Title: AIH – Agmatine deiminase in Arabidopsis thaliana

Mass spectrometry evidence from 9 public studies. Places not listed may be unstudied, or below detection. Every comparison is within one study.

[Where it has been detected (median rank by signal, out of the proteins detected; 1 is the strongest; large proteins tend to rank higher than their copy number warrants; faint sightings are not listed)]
- cell suspension culture [#1400 of 4800 (1 study)]
- root [#3000 of 6200 (2 studies, 1600 to 4300)]
- seedling [#3400 of 6100 (3 studies, 2600 to 4300)]

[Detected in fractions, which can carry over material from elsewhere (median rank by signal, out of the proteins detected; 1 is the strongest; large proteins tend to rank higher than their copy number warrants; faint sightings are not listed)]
- cell suspension culture, soluble fraction [#960 of 6000 (1 study)]

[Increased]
- Arabidopsis thaliana Col-0 plants | nitrogen starvation vs control with nitrogen | 3.8x (n=4)
- Arabidopsis thaliana plants | nitrogen starvation vs control with nitrogen, in atg5 knockout | 2.1x (n=4)
- Arabidopsis thaliana plants | nitrogen starvation vs control with nitrogen, in atg7 knockout | 6.2x (n=4)
- Arabidopsis thaliana plants | nitrogen starvation vs control with nitrogen, in atg8 nine-gene mutant | 5x (n=4)

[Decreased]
- Arabidopsis thaliana Col-0 plants | carbon starvation vs control with carbon | 2.4x (n=4)
- Arabidopsis thaliana plants | carbon starvation vs control with carbon, in atg7 knockout | 12x (n=4)
- Arabidopsis thaliana plants | carbon starvation vs control with carbon, in atg8 nine-gene mutant | 8.3x (n=4)

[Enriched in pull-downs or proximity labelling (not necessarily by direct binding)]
- streptavidin pull-downs from 5-day-old Arabidopsis thaliana seedlings | nuclear TurboID-YFP-NLS vs wild type, both with 50 µM biotin for 3 h | quantified only in nuclear TbID 3 h (n=3)